## Centrosomal protein of 57 kDa (Cep57), Mus musculus

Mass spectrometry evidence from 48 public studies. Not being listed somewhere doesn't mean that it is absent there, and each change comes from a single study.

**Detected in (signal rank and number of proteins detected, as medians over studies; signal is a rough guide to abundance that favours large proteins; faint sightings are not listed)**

B cells  #2100 of 6000 (3 studies, 1800 to 4000)
CD4+ T cells  #2800 of 7200 (4 studies, 2500 to 4600)
activated CD4+ T cells  #2300 of 4800 (1 study)
naive CD4+ T cells  #2300 of 4200 (2 studies, 1600 to 2900)
T cells  #3100 of 6800 (2 studies, 2600 to 3500)
spleen B cells  #3200 of 5900 (2 studies, 3100 to 3200)
microglia  #3700 of 8000 (2 studies, 3100 to 4300)
Th17 cells  #3300 of 6000 (1 study)
lung  #4200 of 7400 (2 studies, 2000 to 6500)
spleen  #4300 of 7100 (2 studies, 3200 to 5500)
embryonic stem cells  #4500 of 7200 (6 studies, 2000 to 5000)
CD8+ T cells  #4500 of 6900 (6 studies, 3800 to 5500)
Th2 cells  #4600 of 7200 (1 study)
pluripotent stem cells  #4500 of 7000 (1 study)
thymus  #4900 of 7900 (2 studies, 4500 to 5200)
activated B cells  #4900 of 7800 (2 studies, 4600 to 5200)
lymph node T cells  #4700 of 7000 (1 study)
mast cells  #4600 of 6600 (1 study)
MIN6 cells  #5800 of 8300 (1 study)

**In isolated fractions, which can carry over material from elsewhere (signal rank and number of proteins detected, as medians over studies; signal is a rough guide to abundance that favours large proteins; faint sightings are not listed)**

pluripotent stem cells, chromatin  #1400 of 5600 (1 study)
embryonic stem cells, chromatin  #2200 of 7900 (1 study)

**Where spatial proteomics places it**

mitochondrion (UniProt gives nucleus and cytoplasm)  E14TG2a cells

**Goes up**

anti-CD40 (40 h) vs naive [B cells purified from lymph nodes of adult C57BL/6 mice]: 1.9x (n=3)
methyl beta-cyclodextrin (6 h) vs vehicle [membrane fraction of bone marrow cells from INR leukemic mice cultured ex vivo]: 1.7x (n=3)
DSS colitis day 80 vs healthy [decellularized extracellular matrix of colon from mice]: 6x (n=5)
Usp30 knockout vs wild type, IL-2 maintained [in vitro activated cytotoxic T lymphocytes from mouse, maintained in IL-2]: 1.7x (n=4)
Psmb7 knockout vs ROSA control knockout, both stimulated with LPS [RAW264.7-Dox-Cas9 mouse macrophage cells with Cas9 induced by doxycycline]: 1.6x (n=3)
round spermatids vs late diplotene spermatocytes [sorted male germ cells from mouse testis]: 1.9x (n=3)

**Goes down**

LPS and IL-4 (24 h) vs naive [CD19+ B cells sorted from lymph nodes of adult C57BL/6 mice]: 2.6x (n=3)
TLR9 ligand added vs none, in wild-type B cells stimulated with anti-IgM and anti-CD40 [splenic CD23+ B cells from mice, purified and stimulated in vitro]: 1.9x (n=4)
TLR9 ligand added vs none, in Rock1 knockout B cells stimulated with anti-IgM and anti-CD40 [splenic CD23+ B cells from mice, purified and stimulated in vitro]: 1.8x (n=4)
anti-IgM + anti-CD40 + IL-4 (40 h) vs naive [B cells purified from lymph nodes of adult C57BL/6 mice]: 3.2x (n=3)
anti-IgM + IL-4 (40 h) vs naive [B cells purified from lymph nodes of adult C57BL/6 mice]: 2.5x (n=3)
CD3/CD28 activation for 24 h vs non-stimulated, empty vector [primary CD4+ T cells from mice transduced with an empty vector]: 1.6x (n=4)
CD3/CD28 activation for 48 h vs non-stimulated, empty vector [primary CD4+ T cells from mice transduced with an empty vector]: 1.8x (n=4)
CD3/CD28 stimulation for 48 h vs not stimulated, Foxk1 knockout [CD8+ T cells from wild-type mice]: 2.1x (n=4)
CYLD-deficient vs wild-type, day 4 of reprogramming [mouse embryonic fibroblasts and early iPSC colonies during reprogramming with Yamanaka factors]: quantified only in WT day 4 (n=3)
IgE and IL-33 vs untreated [cultured primary mouse mast cells]: 1.6x (n=4)
IL-4 and IL-33 vs untreated [cultured primary mouse mast cells]: 1.8x (n=4)
IgE, IL-4 and IL-33 vs untreated [cultured primary mouse mast cells]: 2.5x (n=4)

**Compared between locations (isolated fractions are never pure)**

nucleus vs whole cell input [mouse neural stem cells]: 1.6x higher (n=4)

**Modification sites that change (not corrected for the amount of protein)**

Y276 phosphotyrosine (Q8CEE0): Fgfr2 lacking exon 18 vs full-length Fgfr2 [mouse NMuMG mammary epithelial cells stably expressing the indicated construct]: quantified only in Fgfr2-FL (n=3)